# RBCS (Ribulose bisphosphate carboxylase small subunit, chloroplastic), Zea mays

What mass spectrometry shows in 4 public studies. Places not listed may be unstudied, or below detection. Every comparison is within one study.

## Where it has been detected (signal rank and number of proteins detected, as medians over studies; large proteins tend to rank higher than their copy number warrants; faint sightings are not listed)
- leaf (Zea mays with Bipolaris maydis) | #3 of 680 (1 study)
- leaf | #32 of 1400 (2 studies, 14 to 49)

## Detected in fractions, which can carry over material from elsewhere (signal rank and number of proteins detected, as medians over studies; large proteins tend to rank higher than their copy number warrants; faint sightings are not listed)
- leaf, depleted of abundant proteins | #160 of 2100 (1 study)

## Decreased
- RuBisCO-depleted leaf extracts of maize inbred B73; drought (10 days) vs well-watered, in inbred B73: 3.1x (n=3)
- leaves of popcorn maize seedlings of the osmotic-sensitive inbred line 1877-3; PEG osmotic stress vs control in sensitive line: 3.4x (n=3)